## mbm – Protein mushroom body miniature, Drosophila melanogaster

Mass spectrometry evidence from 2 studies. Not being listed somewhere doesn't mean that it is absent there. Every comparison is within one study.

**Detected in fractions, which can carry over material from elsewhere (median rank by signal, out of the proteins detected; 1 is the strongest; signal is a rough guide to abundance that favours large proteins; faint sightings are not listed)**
  L2-4 cells, final pellet | no. 570 of 3300 (1 study)

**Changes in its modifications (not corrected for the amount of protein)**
  K216 SUMOylation (diGly remnant on lysine) (Q9VPM5): 6xHis-SUMO-TR pull-down vs wild-type control pull-down [ovaries of adult Drosophila melanogaster, Ni-affinity purified and K-GG enriched]: 650× higher (n=3)
  K265 SUMOylation (diGly remnant on lysine) (Q9VPM5): 6xHis-SUMO-TR pull-down vs wild-type control pull-down [ovaries of adult Drosophila melanogaster, Ni-affinity purified and K-GG enriched]: quantified only in His-SUMO (n=3)